**Whole-cell proteome of TYRO3-knockdown WM-266-4 human melanoma cells carrying a control vector [1-409 of 2457]**

WM-266-4 is a human melanoma cell line. Here its endogenous TYRO3, a TAM-family receptor tyrosine kinase that can be cleaved by ADAM proteases and gamma-secretase, was stably silenced with a lentiviral shRNA. The cells were then transfected with a control plasmid that encodes no TYRO3, so this sample serves as the baseline against which TYRO3 wild-type and cleavage-resistant variants are compared. Total cell lysates were digested and analysed by label-free mass spectrometry.

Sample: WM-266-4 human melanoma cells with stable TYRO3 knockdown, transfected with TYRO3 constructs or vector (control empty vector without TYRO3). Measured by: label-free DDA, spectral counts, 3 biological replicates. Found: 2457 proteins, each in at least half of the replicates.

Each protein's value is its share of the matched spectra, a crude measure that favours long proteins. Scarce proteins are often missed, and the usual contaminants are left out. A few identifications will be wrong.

Actin, cytoplasmic 1 (ACTB) [P60709]: 1.4%; Vimentin (VIM) [P08670]: 1.3%; Heat shock protein HSP 90-alpha (HSP90AA1) [P07900]: 1.1%; Glyceraldehyde-3-phosphate dehydrogenase (GAPDH) [P04406]: 1.1%; Myosin-9 (MYH9) [P35579]: 1.1%; Heat shock cognate 71 kDa protein (HSPA8) [P11142]: 0.97%; Filamin-A (FLNA) [P21333]: 0.89%; Elongation factor 1-alpha 1 (EEF1A1) [P68104]: 0.76%; 60 kDa heat shock protein, mitochondrial (HSPD1) [P10809]: 0.74%; Pyruvate kinase PKM (PKM) [P14618]: 0.71%; Alpha-enolase (ENO1) [P06733]: 0.7%; Elongation factor 2 (EEF2) [P13639]: 0.65%; Tubulin alpha-1B chain (TUBA1B) [P68363]: 0.62%; Tubulin beta chain (TUBB) [P07437]: 0.62%; Heat shock 70 kDa protein 1A (HSPA1A/HSPA1B) [P0DMV8]: 0.61%; Heat shock protein HSP 90-beta (HSP90AB1) [P08238]: 0.61%.
Alpha-actinin-4 (ACTN4) [O43707]: 0.57%; Prelamin-A/C (LMNA) [P02545]: 0.55%; Nestin (NES) [P48681]: 0.51%; Fructose-bisphosphate aldolase A (ALDOA) [P04075]: 0.49%; Nucleophosmin (NPM1) [P06748]: 0.46%; Endoplasmic reticulum chaperone BiP (HSPA5) [P11021]: 0.42%; Plectin (PLEC) [Q15149]: 0.4%; Talin-1 (TLN1) [Q9Y490]: 0.38%; Neuroblast differentiation-associated protein AHNAK (AHNAK) [Q09666]: 0.37%; Stress-70 protein, mitochondrial (HSPA9) [P38646]: 0.37%; Peptidyl-prolyl cis-trans isomerase A (PPIA) [P62937]: 0.37%; Transketolase (TKT) [P29401]: 0.36%; Phosphoglycerate kinase 1 (PGK1) [P00558]: 0.35%; Annexin A2 (ANXA2) [P07355]: 0.35%; T-complex protein 1 subunit beta (CCT2) [P78371]: 0.34%; Heterogeneous nuclear ribonucleoproteins A2/B1 (HNRNPA2B1) [P22626]: 0.33%.
Heterogeneous nuclear ribonucleoprotein K (HNRNPK) [P61978]: 0.33%; Galectin-1 (LGALS1) [P09382]: 0.32%; Profilin-1 (PFN1) [P07737]: 0.32%; Heterogeneous nuclear ribonucleoprotein U (HNRNPU) [Q00839]: 0.32%; Endoplasmin (HSP90B1) [P14625]: 0.31%; Histone H4 (H4C1) [P62805]: 0.3%; Transitional endoplasmic reticulum ATPase (VCP) [P55072]: 0.3%; Large ribosomal subunit protein uL3 (RPL3) [P39023]: 0.29%; Triosephosphate isomerase (TPI1) [P60174]: 0.29%; Heat shock protein 105 kDa (HSPH1) [Q92598]: 0.29%; Polyadenylate-binding protein 1 (PABPC1) [P11940]: 0.29%; Nucleolin (NCL) [P19338]: 0.28%; Clathrin heavy chain 1 (CLTC) [Q00610]: 0.28%; T-complex protein 1 subunit epsilon (CCT5) [P48643]: 0.28%; Protein disulfide-isomerase A3 (PDIA3) [P30101]: 0.27%; Spectrin alpha chain, non-erythrocytic 1 (SPTAN1) [Q13813]: 0.27%.
ATP synthase F(1) complex subunit beta, mitochondrial (ATP5F1B) [P06576]: 0.27%; Cofilin-1 (CFL1) [P23528]: 0.27%; Transcription intermediary factor 1-beta (TRIM28) [Q13263]: 0.27%; 14-3-3 protein zeta/delta (YWHAZ) [P63104]: 0.27%; Staphylococcal nuclease domain-containing protein 1 (SND1) [Q7KZF4]: 0.27%; Heterogeneous nuclear ribonucleoprotein A1 (HNRNPA1) [P09651]: 0.27%; Fascin (FSCN1) [Q16658]: 0.26%; Ubiquitin-ribosomal protein eS31 fusion protein (RPS27A) [P62979]: 0.26%; DNA-dependent protein kinase catalytic subunit (PRKDC) [P78527]: 0.26%; Large ribosomal subunit protein uL4 (RPL4) [P36578]: 0.25%; Filamin-B (FLNB) [O75369]: 0.25%; T-complex protein 1 subunit gamma (CCT3) [P49368]: 0.25%; T-complex protein 1 subunit delta (CCT4) [P50991]: 0.25%; Fatty acid synthase (FASN) [P49327]: 0.25%; Cytoplasmic dynein 1 heavy chain 1 (DYNC1H1) [Q14204]: 0.24%; Heterogeneous nuclear ribonucleoprotein M (HNRNPM) [P52272]: 0.24%.
Non-POU domain-containing octamer-binding protein (NONO) [Q15233]: 0.24%; Stress-induced-phosphoprotein 1 (STIP1) [P31948]: 0.24%; Alpha-actinin-1 (ACTN1) [P12814]: 0.24%; Tryptophan--tRNA ligase, cytoplasmic (WARS1) [P23381]: 0.24%; Heat shock 70 kDa protein 4 (HSPA4) [P34932]: 0.24%; Small ribosomal subunit protein uS3 (RPS3) [P23396]: 0.24%; Leucine-rich PPR motif-containing protein, mitochondrial (LRPPRC) [P42704]: 0.24%; Eukaryotic translation initiation factor 5A-1 (EIF5A) [P63241]: 0.24%; T-complex protein 1 subunit theta (CCT8) [P50990]: 0.23%; Glutathione S-transferase P (GSTP1) [P09211]: 0.23%; Poly [ADP-ribose] polymerase 1 (PARP1) [P09874]: 0.23%; Small ribosomal subunit protein eS4, X isoform (RPS4X) [P62701]: 0.22%; Bifunctional glutamate/proline--tRNA ligase (EPRS1) [P07814]: 0.22%; Large ribosomal subunit protein uL18 (RPL5) [P46777]: 0.22%; T-complex protein 1 subunit alpha (TCP1) [P17987]: 0.22%; T-complex protein 1 subunit eta (CCT7) [Q99832]: 0.22%.
Bifunctional purine biosynthesis protein ATIC (ATIC) [P31939]: 0.22%; Tropomyosin alpha-4 chain (TPM4) [P67936]: 0.21%; Moesin (MSN) [P26038]: 0.21%; Eukaryotic initiation factor 4A-I (EIF4A1) [P60842]: 0.21%; L-lactate dehydrogenase A chain (LDHA) [P00338]: 0.21%; Small ribosomal subunit protein eS1 (RPS3A) [P61247]: 0.21%; ATP-citrate synthase (ACLY) [P53396]: 0.2%; X-ray repair cross-complementing protein 6 (XRCC6) [P12956]: 0.2%; ATP synthase F(1) complex subunit alpha, mitochondrial (ATP5F1A) [P25705]: 0.2%; Nucleolar RNA helicase 2 (DDX21) [Q9NR30]: 0.2%; Splicing factor, proline- and glutamine-rich (SFPQ) [P23246]: 0.2%; Vinculin (VCL) [P18206]: 0.2%; Histone H1.4 (H1-4) [P10412]: 0.19%; Protein disulfide-isomerase (P4HB) [P07237]: 0.19%; Spectrin beta chain, non-erythrocytic 1 (SPTBN1) [Q01082]: 0.19%; Protein disulfide-isomerase A4 (PDIA4) [P13667]: 0.19%.
L-lactate dehydrogenase B chain (LDHB) [P07195]: 0.19%; Large ribosomal subunit protein eL8 (RPL7A) [P62424]: 0.19%; Rab GDP dissociation inhibitor beta (GDI2) [P50395]: 0.19%; Annexin A5 (ANXA5) [P08758]: 0.19%; Far upstream element-binding protein 2 (KHSRP) [Q92945]: 0.19%; Heterogeneous nuclear ribonucleoprotein L (HNRNPL) [P14866]: 0.19%; Phosphoglycerate mutase 1 (PGAM1) [P18669]: 0.18%; Septin-9 (SEPTIN9) [Q9UHD8]: 0.18%; Annexin A1 (ANXA1) [P04083]: 0.18%; Calreticulin (CALR) [P27797]: 0.18%; Synaptic vesicle membrane protein VAT-1 homolog (VAT1) [Q99536]: 0.18%; Heterogeneous nuclear ribonucleoprotein Q (SYNCRIP) [O60506]: 0.18%; Adenylyl cyclase-associated protein 1 (CAP1) [Q01518]: 0.18%; T-complex protein 1 subunit zeta (CCT6A) [P40227]: 0.18%; Large ribosomal subunit protein eL6 (RPL6) [Q02878]: 0.18%; Heterogeneous nuclear ribonucleoproteins C1/C2 (HNRNPC) [P07910]: 0.18%.
Y-box-binding protein 1 (YBX1) [P67809]: 0.18%; ATP-dependent RNA helicase A (DHX9) [Q08211]: 0.17%; Poly(rC)-binding protein 1 (PCBP1) [Q15365]: 0.17%; Histone H3.1 (H3C1) [P68431]: 0.17%; Lamin-B1 (LMNB1) [P20700]: 0.17%; C-1-tetrahydrofolate synthase, cytoplasmic (MTHFD1) [P11586]: 0.17%; Histone H1.5 (H1-5) [P16401]: 0.17%; High mobility group protein B1 (HMGB1) [P09429]: 0.17%; Small ribosomal subunit protein uS5 (RPS2) [P15880]: 0.17%; Ras GTPase-activating-like protein IQGAP1 (IQGAP1) [P46940]: 0.17%; X-ray repair cross-complementing protein 5 (XRCC5) [P13010]: 0.16%; Peptidyl-prolyl cis-trans isomerase B (PPIB) [P23284]: 0.16%; 14-3-3 protein epsilon (YWHAE) [P62258]: 0.16%; Histone H2A type 2-C (H2AC20) [Q16777]: 0.16%; Dihydrolipoyl dehydrogenase, mitochondrial (DLD) [P09622]: 0.16%; Elongation factor Tu, mitochondrial (TUFM) [P49411]: 0.16%.
Small ribosomal subunit protein eS7 (RPS7) [P62081]: 0.16%; Histone H2B type 1-J (H2BC11) [P06899]: 0.16%; Glucose-6-phosphate isomerase (GPI) [P06744]: 0.16%; Proliferation-associated protein 2G4 (PA2G4) [Q9UQ80]: 0.15%; Sodium/potassium-transporting ATPase subunit alpha-1 (ATP1A1) [P05023]: 0.15%; Large ribosomal subunit protein uL2 (RPL8) [P62917]: 0.15%; Elongation factor 1-gamma (EEF1G) [P26641]: 0.15%; Ubiquitin-like modifier-activating enzyme 1 (UBA1) [P22314]: 0.15%; Non-selective voltage-gated ion channel VDAC1 (VDAC1) [P21796]: 0.15%; Trifunctional purine biosynthetic protein adenosine-3 (GART) [P22102]: 0.15%; Polypyrimidine tract-binding protein 1 (PTBP1) [P26599]: 0.15%; Far upstream element-binding protein 1 (FUBP1) [Q96AE4]: 0.15%; WD repeat-containing protein 1 (WDR1) [O75083]: 0.15%; Probable ATP-dependent RNA helicase DDX5 (DDX5) [P17844]: 0.15%; Ras GTPase-activating protein-binding protein 1 (G3BP1) [Q13283]: 0.15%; Large ribosomal subunit protein uL30 (RPL7) [P18124]: 0.15%.
Large ribosomal subunit protein eL20 (RPL18A) [Q02543]: 0.14%; Glycogen phosphorylase, brain form (PYGB) [P11216]: 0.14%; Glycine--tRNA ligase (GARS1) [P41250]: 0.14%; Large ribosomal subunit protein uL10 (RPLP0) [P05388]: 0.14%; Small ribosomal subunit protein eS17 (RPS17) [P08708]: 0.14%; Chloride intracellular channel protein 1 (CLIC1) [O00299]: 0.14%; Nucleosome assembly protein 1-like 1 (NAP1L1) [P55209]: 0.14%; Small ribosomal subunit protein eS8 (RPS8) [P62241]: 0.14%; Peroxiredoxin-1 (PRDX1) [Q06830]: 0.14%; Nucleoside diphosphate kinase B (NME2) [P22392]: 0.14%; Eukaryotic translation initiation factor 3 subunit A (EIF3A) [Q14152]: 0.13%; Elongation factor 1-delta (EEF1D) [P29692]: 0.13%; Malate dehydrogenase, mitochondrial (MDH2) [P40926]: 0.13%; Large ribosomal subunit protein uL6 (RPL9) [P32969]: 0.13%; Serine hydroxymethyltransferase, mitochondrial (SHMT2) [P34897]: 0.13%; Large ribosomal subunit protein uL24 (RPL26) [P61254]: 0.13%.
Large ribosomal subunit protein P2 (RPLP2) [P05387]: 0.13%; Calcyclin-binding protein (CACYBP) [Q9HB71]: 0.13%; Proliferating cell nuclear antigen (PCNA) [P12004]: 0.13%; Macrophage migration inhibitory factor (MIF) [P14174]: 0.13%; Calmodulin-1 (CALM1/CALM2/CALM3) [P0DP23]: 0.13%; Serpin H1 (SERPINH1) [P50454]: 0.13%; Heterogeneous nuclear ribonucleoprotein A3 (HNRNPA3) [P51991]: 0.13%; Gelsolin (GSN) [P06396]: 0.13%; Calnexin (CANX) [P27824]: 0.13%; ADP/ATP translocase 2 (SLC25A5) [P05141]: 0.13%; Large ribosomal subunit protein eL30 (RPL30) [P62888]: 0.13%; Valine--tRNA ligase (VARS1) [P26640]: 0.12%; Inosine-5'-monophosphate dehydrogenase 2 (IMPDH2) [P12268]: 0.12%; Proteasome subunit alpha type-1 (PSMA1) [P25786]: 0.12%; Small ribosomal subunit protein uS17 (RPS11) [P62280]: 0.12%; Small ribosomal subunit protein uS4 (RPS9) [P46781]: 0.12%.
Matrin-3 (MATR3) [P43243]: 0.12%; Small ribosomal subunit protein uS2 (RPSA) [P08865]: 0.12%; RNA cytosine C(5)-methyltransferase NSUN2 (NSUN2) [Q08J23]: 0.12%; NAD(P) transhydrogenase, mitochondrial (NNT) [Q13423]: 0.12%; Spliceosome RNA helicase DDX39B (DDX39B) [Q13838]: 0.12%; GTP-binding nuclear protein Ran (RAN) [P62826]: 0.12%; Gamma-interferon-inducible protein 16 (IFI16) [Q16666]: 0.12%; Heterogeneous nuclear ribonucleoprotein F (HNRNPF) [P52597]: 0.12%; Threonine--tRNA ligase 1, cytoplasmic (TARS1) [P26639]: 0.12%; Importin subunit beta-1 (KPNB1) [Q14974]: 0.12%; D-3-phosphoglycerate dehydrogenase (PHGDH) [O43175]: 0.12%; Neutral alpha-glucosidase AB (GANAB) [Q14697]: 0.12%; Eukaryotic translation initiation factor 3 subunit B (EIF3B) [P55884]: 0.12%; Eukaryotic translation initiation factor 4 gamma 1 (EIF4G1) [Q04637]: 0.12%; 10 kDa heat shock protein, mitochondrial (HSPE1) [P61604]: 0.12%; Large ribosomal subunit protein uL16 (RPL10) [P27635]: 0.12%.
ATP-dependent RNA helicase DDX3X (DDX3X) [O00571]: 0.12%; Small ribosomal subunit protein RACK1 (RACK1) [P63244]: 0.11%; Small ribosomal subunit protein uS13 (RPS18) [P62269]: 0.11%; Lupus La protein (SSB) [P05455]: 0.11%; Peroxiredoxin-6 (PRDX6) [P30041]: 0.11%; Serine/arginine repetitive matrix protein 2 (SRRM2) [Q9UQ35]: 0.11%; Protein disulfide-isomerase A6 (PDIA6) [Q15084]: 0.11%; Large ribosomal subunit protein eL19 (RPL19) [P84098]: 0.11%; Small ribosomal subunit protein uS15 (RPS13) [P62277]: 0.11%; Small ribosomal subunit protein eS6 (RPS6) [P62753]: 0.11%; Small ribosomal subunit protein eS12 (RPS12) [P25398]: 0.11%; Large ribosomal subunit protein uL22 (RPL17) [P18621]: 0.11%; Small ribosomal subunit protein uS7 (RPS5) [P46782]: 0.11%; Complement component 1 Q subcomponent-binding protein, mitochondrial (C1QBP) [Q07021]: 0.11%; Peptidyl-prolyl cis-trans isomerase FKBP4 (FKBP4) [Q02790]: 0.11%; Heterogeneous nuclear ribonucleoprotein D0 (HNRNPD) [Q14103]: 0.11%.
Small ribosomal subunit protein eS19 (RPS19) [P39019]: 0.11%; Large ribosomal subunit protein uL13 (RPL13A) [P40429]: 0.11%; Parkinson disease protein 7 (PARK7) [Q99497]: 0.11%; Transgelin-2 (TAGLN2) [P37802]: 0.11%; Heterogeneous nuclear ribonucleoprotein H (HNRNPH1) [P31943]: 0.11%; Fatty acid-binding protein 5 (FABP5) [Q01469]: 0.11%; Amino acid transporter heavy chain SLC3A2 (SLC3A2) [P08195]: 0.11%; Ran-specific GTPase-activating protein (RANBP1) [P43487]: 0.11%; Calumenin (CALU) [O43852]: 0.11%; LIM and SH3 domain protein 1 (LASP1) [Q14847]: 0.11%; 6-phosphogluconate dehydrogenase, decarboxylating (PGD) [P52209]: 0.11%; Eukaryotic translation initiation factor 2 subunit 3 (EIF2S3) [P41091]: 0.1%; Histone H2A type 1-B/E (H2AC4/H2AC25) [P04908]: 0.1%; Large ribosomal subunit protein uL11 (RPL12) [P30050]: 0.1%; Microtubule-associated protein 4 (MAP4) [P27816]: 0.1%; Prohibitin 1 (PHB1) [P35232]: 0.1%.
Large ribosomal subunit protein uL1 (RPL10A) [P62906]: 0.1%; Hsc70-interacting protein (ST13) [P50502]: 0.1%; Small ribosomal subunit protein uS12 (RPS23) [P62266]: 0.1%; Nucleoprotein TPR (TPR) [P12270]: 0.1%; Glucose-6-phosphate 1-dehydrogenase (G6PD) [P11413]: 0.1%; Septin-2 (SEPTIN2) [Q15019]: 0.1%; Hypoxia up-regulated protein 1 (HYOU1) [Q9Y4L1]: 0.1%; Histone H3.2 (H3C15) [Q71DI3]: 0.099%; Large ribosomal subunit protein eL21 (RPL21) [P46778]: 0.099%; Bifunctional phosphoribosylaminoimidazole carboxylase/phosphoribosylaminoimidazole succinocarboxamide synthetase (PAICS) [P22234]: 0.098%; Elongation factor 1-beta (EEF1B2) [P24534]: 0.098%; Non-selective voltage-gated ion channel VDAC2 (VDAC2) [P45880]: 0.098%; Proteasome subunit alpha type-7 (PSMA7) [O14818]: 0.096%; Trifunctional enzyme subunit alpha, mitochondrial (HADHA) [P40939]: 0.096%; 26S proteasome regulatory subunit 7 (PSMC2) [P35998]: 0.096%; Ubiquitin-associated protein 2-like (UBAP2L) [Q14157]: 0.095%.
ATP-binding cassette sub-family F member 1 (ABCF1) [Q8NE71]: 0.095%; Phosphoserine aminotransferase (PSAT1) [Q9Y617]: 0.095%; Large ribosomal subunit protein eL13 (RPL13) [P26373]: 0.094%; Probable ATP-dependent RNA helicase DDX17 (DDX17) [Q92841]: 0.094%; Large ribosomal subunit protein eL15 (RPL15) [P61313]: 0.093%; Eukaryotic initiation factor 4A-III (EIF4A3) [P38919]: 0.093%; 116 kDa U5 small nuclear ribonucleoprotein component (EFTUD2) [Q15029]: 0.093%; Small ribosomal subunit protein uS11 (RPS14) [P62263]: 0.093%; Alanine--tRNA ligase, cytoplasmic (AARS1) [P49588]: 0.092%; Large ribosomal subunit protein eL28 (RPL28) [P46779]: 0.092%; Prohibitin-2 (PHB2) [Q99623]: 0.092%; Ribosome-binding protein 1 (RRBP1) [Q9P2E9]: 0.091%; Pre-mRNA-processing-splicing factor 8 (PRPF8) [Q6P2Q9]: 0.091%; DNA replication licensing factor MCM7 (MCM7) [P33993]: 0.091%; U5 small nuclear ribonucleoprotein 200 kDa helicase (SNRNP200) [O75643]: 0.091%; Endoplasmic reticulum resident protein 29 (ERP29) [P30040]: 0.091%.
Fumarate hydratase, mitochondrial (FH) [P07954]: 0.091%; Cell surface glycoprotein MUC18 (MCAM) [P43121]: 0.09%; Interleukin enhancer-binding factor 3 (ILF3) [Q12906]: 0.09%; ATP-dependent 6-phosphofructokinase, platelet type (PFKP) [Q01813]: 0.09%; RNA-binding motif protein, X chromosome (RBMX) [P38159]: 0.09%; DNA replication licensing factor MCM3 (MCM3) [P25205]: 0.09%; Asparagine--tRNA ligase, cytoplasmic (NARS1) [O43776]: 0.089%; SERPINE1 mRNA-binding protein 1 (SERBP1) [Q8NC51]: 0.089%; Cytoskeleton-associated protein 4 (CKAP4) [Q07065]: 0.088%; Transaldolase (TALDO1) [P37837]: 0.088%; Large ribosomal subunit protein eL18 (RPL18) [Q07020]: 0.088%; DNA replication licensing factor MCM2 (MCM2) [P49736]: 0.088%; Prothymosin alpha (PTMA) [P06454]: 0.088%; Eukaryotic translation initiation factor 4B (EIF4B) [P23588]: 0.087%; Heterogeneous nuclear ribonucleoprotein R (HNRNPR) [O43390]: 0.087%; Splicing factor 3B subunit 2 (SF3B2) [Q13435]: 0.087%.
Transcription factor BTF3 (BTF3) [P20290]: 0.087%; Coatomer subunit alpha (COPA) [P53621]: 0.087%; Large ribosomal subunit protein eL22 (RPL22) [P35268]: 0.086%; LIM domain and actin-binding protein 1 (LIMA1) [Q9UHB6]: 0.085%; Annexin A6 (ANXA6) [P08133]: 0.085%; Eukaryotic translation initiation factor 3 subunit D (EIF3D) [O15371]: 0.084%; Dihydropyrimidinase-related protein 2 (DPYSL2) [Q16555]: 0.084%; Small ribosomal subunit protein uS10 (RPS20) [P60866]: 0.084%; Isocitrate dehydrogenase [NADP] cytoplasmic (IDH1) [O75874]: 0.084%; MICOS complex subunit MIC60 (IMMT) [Q16891]: 0.084%; Glucosidase 2 subunit beta (PRKCSH) [P14314]: 0.084%; Vigilin (HDLBP) [Q00341]: 0.084%; Thioredoxin reductase 1, cytoplasmic (TXNRD1) [Q16881]: 0.084%; Ornithine aminotransferase, mitochondrial (OAT) [P04181]: 0.084%; Large ribosomal subunit protein eL14 (RPL14) [P50914]: 0.084%; Importin subunit alpha-1 (KPNA2) [P52292]: 0.083%.
Arginine--tRNA ligase, cytoplasmic (RARS1) [P54136]: 0.083%; Eukaryotic translation initiation factor 2 subunit 1 (EIF2S1) [P05198]: 0.083%; Small ribosomal subunit protein eS10 (RPS10) [P46783]: 0.083%; Kinesin-1 heavy chain (KIF5B) [P33176]: 0.083%; Histone H2B type 1-D (H2BC5) [P58876]: 0.082%; DnaJ homolog subfamily A member 1 (DNAJA1) [P31689]: 0.082%; Myosin light polypeptide 6 (MYL6) [P60660]: 0.082%; Septin-7 (SEPTIN7) [Q16181]: 0.081%; 14-3-3 protein beta/alpha (YWHAB) [P31946]: 0.081%; Serine/arginine-rich splicing factor 3 (SRSF3) [P84103]: 0.081%; RNA-binding protein FUS (FUS) [P35637]: 0.081%; Dolichyl-diphosphooligosaccharide--protein glycosyltransferase subunit 1 (RPN1) [P04843]: 0.081%; FACT complex subunit SPT16 (SUPT16H) [Q9Y5B9]: 0.081%; Thioredoxin domain-containing protein 5 (TXNDC5) [Q8NBS9]: 0.081%; Large ribosomal subunit protein uL5 (RPL11) [P62913]: 0.08%; Trifunctional enzyme subunit beta, mitochondrial (HADHB) [P55084]: 0.08%.
Small ribosomal subunit protein uS9 (RPS16) [P62249]: 0.08%; Catenin alpha-1 (CTNNA1) [P35221]: 0.08%; Pre-mRNA-processing factor 19 (PRPF19) [Q9UMS4]: 0.08%; ATP-dependent RNA helicase DHX15 (DHX15) [O43143]: 0.079%; Peroxiredoxin-2 (PRDX2) [P32119]: 0.079%; Malate dehydrogenase, cytoplasmic (MDH1) [P40925]: 0.079%; Flap endonuclease 1 (FEN1) [P39748]: 0.079%; Inorganic pyrophosphatase (PPA1) [Q15181]: 0.078%; Myosin-10 (MYH10) [P35580]: 0.077%; Heat shock protein beta-1 (HSPB1) [P04792]: 0.077%; Plastin-3 (PLS3) [P13797]: 0.077%; Heterogeneous nuclear ribonucleoprotein H3 (HNRNPH3) [P31942]: 0.077%; Protein phosphatase 1G (PPM1G) [O15355]: 0.077%; Protein S100-A11 (S100A11) [P31949]: 0.077%; Coronin-1C (CORO1C) [Q9ULV4]: 0.077%; Fatty acid CoA ligase Acsl3 (ACSL3) [O95573]: 0.076%.
Poly(rC)-binding protein 2 (PCBP2) [Q15366]: 0.076%; 26S proteasome regulatory subunit 8 (PSMC5) [P62195]: 0.076%; Large ribosomal subunit protein uL23 (RPL23A) [P62750]: 0.076%; Calponin-3 (CNN3) [Q15417]: 0.075%; Heterogeneous nuclear ribonucleoprotein U-like protein 2 (HNRNPUL2) [Q1KMD3]: 0.075%; Tubulin beta-3 chain (TUBB3) [Q13509]: 0.075%; Zyxin (ZYX) [Q15942]: 0.075%; Large ribosomal subunit protein uL14 (RPL23) [P62829]: 0.074%; Leucine-rich repeat-containing protein 59 (LRRC59) [Q96AG4]: 0.074%; Tubulin-specific chaperone A (TBCA) [O75347]: 0.074%; Serine-threonine kinase receptor-associated protein (STRAP) [Q9Y3F4]: 0.074%; Aspartate aminotransferase, mitochondrial (GOT2) [P00505]: 0.074%; Chromobox protein homolog 3 (CBX3) [Q13185]: 0.074%; Poly(U)-binding-splicing factor PUF60 (PUF60) [Q9UHX1]: 0.073%; Cytosol aminopeptidase (LAP3) [P28838]: 0.073%; Small ribosomal subunit protein uS8 (RPS15A) [P62244]: 0.073%.
Caprin-1 (CAPRIN1) [Q14444]: 0.072%; Superoxide dismutase [Cu-Zn] (SOD1) [P00441]: 0.072%; Myb-binding protein 1A (MYBBP1A) [Q9BQG0]: 0.072%; Glutathione S-transferase omega-1 (GSTO1) [P78417]: 0.071%; Eukaryotic translation initiation factor 3 subunit C (EIF3C) [Q99613]: 0.071%; Drebrin-like protein (DBNL) [Q9UJU6]: 0.071%; Glutathione reductase, mitochondrial (GSR) [P00390]: 0.07%; Serine/arginine-rich splicing factor 1 (SRSF1) [Q07955]: 0.07%; Glutamine--tRNA ligase (QARS1) [P47897]: 0.07%; Adenosylhomocysteinase (AHCY) [P23526]: 0.07%; Protein CDV3 homolog (CDV3) [Q9UKY7]: 0.07%; FACT complex subunit SSRP1 (SSRP1) [Q08945]: 0.069%; 14-3-3 protein theta (YWHAQ) [P27348]: 0.069%; Proteasome subunit alpha type-6 (PSMA6) [P60900]: 0.069%; Large ribosomal subunit protein uL15 (RPL27A) [P46776]: 0.069%; Adenosine 5'-monophosphoramidase HINT1 (HINT1) [P49773]: 0.069%.
V-type proton ATPase subunit B, brain isoform (ATP6V1B2) [P21281]: 0.069%; Large ribosomal subunit protein eL33 (RPL35A) [P18077]: 0.068%; Sequestosome-1 (SQSTM1) [Q13501]: 0.068%; Tubulin alpha-1C chain (TUBA1C) [Q9BQE3]: 0.068%; Heterogeneous nuclear ribonucleoprotein D-like (HNRNPDL) [O14979]: 0.068%; Isoleucine--tRNA ligase, mitochondrial (IARS2) [Q9NSE4]: 0.067%; Acyl-CoA-binding protein (DBI) [P07108]: 0.067%; Serine/threonine-protein phosphatase 2A 65 kDa regulatory subunit A alpha isoform (PPP2R1A) [P30153]: 0.067%; Nicotinamide phosphoribosyltransferase (NAMPT) [P43490]: 0.066%; Multifunctional protein CAD (CAD) [P27708]: 0.066%; Large ribosomal subunit protein eL32 (RPL32) [P62910]: 0.066%; Enhancer of rudimentary homolog (ERH) [P84090]: 0.066%; Ezrin (EZR) [P15311]: 0.066%; Large ribosomal subunit protein P1 (RPLP1) [P05386]: 0.066%; Thyroid hormone receptor-associated protein 3 (THRAP3) [Q9Y2W1]: 0.066%; Alpha-synuclein (SNCA) [P37840]: 0.066%.
Leucine--tRNA ligase, cytoplasmic (LARS1) [Q9P2J5]: 0.066%; Cathepsin D (CTSD) [P07339]: 0.065%; Phosphoribosylformylglycinamidine synthase (PFAS) [O15067]: 0.065%; Translationally-controlled tumor protein (TPT1) [P13693]: 0.065%; Putative RNA-binding protein Luc7-like 2 (LUC7L2) [Q9Y383]: 0.065%; DNA replication licensing factor MCM6 (MCM6) [Q14566]: 0.065%; Core histone macro-H2A.1 (MACROH2A1) [O75367]: 0.065%; Syntenin-1 (SDCBP) [O00560]: 0.065%; ATP synthase peripheral stalk subunit OSCP, mitochondrial (ATP5PO) [P48047]: 0.064%; Cytosolic non-specific dipeptidase (CNDP2) [Q96KP4]: 0.064%; DNA replication licensing factor MCM4 (MCM4) [P33991]: 0.064%; RuvB-like 1 (RUVBL1) [Q9Y265]: 0.063%; Thioredoxin (TXN) [P10599]: 0.063%; Proteasome subunit alpha type-2 (PSMA2) [P25787]: 0.063%; Cytochrome b-c1 complex subunit 1, mitochondrial (UQCRC1) [P31930]: 0.063%; Actin-related protein 3 (ACTR3) [P61158]: 0.063%.
DnaJ homolog subfamily C member 7 (DNAJC7) [Q99615]: 0.062%; Splicing factor U2AF 65 kDa subunit (U2AF2) [P26368]: 0.062%; Thymosin beta-4 (TMSB4X) [P62328]: 0.062%; Cell cycle and apoptosis regulator protein 2 (CCAR2) [Q8N163]: 0.062%; F-actin-capping protein subunit beta (CAPZB) [P47756]: 0.062%; Chloride intracellular channel protein 4 (CLIC4) [Q9Y696]: 0.062%; Tubulin beta-4B chain (TUBB4B) [P68371]: 0.062%; Actin-related protein 2/3 complex subunit 1B (ARPC1B) [O15143]: 0.061%; Ran GTPase-activating protein 1 (RANGAP1) [P46060]: 0.061%; U1 small nuclear ribonucleoprotein 70 kDa (SNRNP70) [P08621]: 0.061%; 26S proteasome non-ATPase regulatory subunit 7 (PSMD7) [P51665]: 0.061%; Small nuclear ribonucleoprotein Sm D2 (SNRPD2) [P62316]: 0.061%; Twinfilin-2 (TWF2) [Q6IBS0]: 0.061%; Ras-related protein Rab-5C (RAB5C) [P51148]: 0.061%; 26S proteasome non-ATPase regulatory subunit 11 (PSMD11) [O00231]: 0.06%; SUMO-activating enzyme subunit 2 (UBA2) [Q9UBT2]: 0.06%.
26S proteasome regulatory subunit 10B (PSMC6) [P62333]: 0.06%; Cytochrome b-c1 complex subunit 2, mitochondrial (UQCRC2) [P22695]: 0.06%; Glutamate dehydrogenase 1, mitochondrial (GLUD1) [P00367]: 0.06%; Nucleosome assembly protein 1-like 4 (NAP1L4) [Q99733]: 0.06%; Cystatin-B (CSTB) [P04080]: 0.06%; Large ribosomal subunit protein eL24 (RPL24) [P83731]: 0.06%; Splicing factor 3A subunit 1 (SF3A1) [Q15459]: 0.06%; Large ribosomal subunit protein eL27 (RPL27) [P61353]: 0.06%; Methionine--tRNA ligase, cytoplasmic (MARS1) [P56192]: 0.06%.

Cytoskeletal proteins (actin, vimentin, non-muscle myosin-9, filamin A), chaperones and glycolytic enzymes lead the list, as expected for cultured cells. Vimentin and nestin both rank near the top, in keeping with the mesenchymal, neural-crest-derived character of melanoma cells.